Title: Programmed cell death 5 (pdcd5) in Danio rerio [Q7ZUZ4]

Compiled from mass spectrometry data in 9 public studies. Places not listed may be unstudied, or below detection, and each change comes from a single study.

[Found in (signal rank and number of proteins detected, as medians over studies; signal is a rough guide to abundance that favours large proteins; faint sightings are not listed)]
• larval trunk: rank 370 of 5700 (1 study)
• endothelial cells: rank 480 of 2000 (1 study)
• atrium: rank 1300 of 5300 (1 study)
• liver: rank 1300 of 5200 (1 study)
• ventricle: rank 1400 of 5000 (1 study)
• embryo: rank 1300 of 3800 (1 study)
• sperm: rank 1600 of 4700 (1 study)
• larva: rank 860 of 1300 (1 study)
• PAC2 cells: rank 2100 of 6400 (1 study)
• eye: rank 1400 of 2700 (1 study)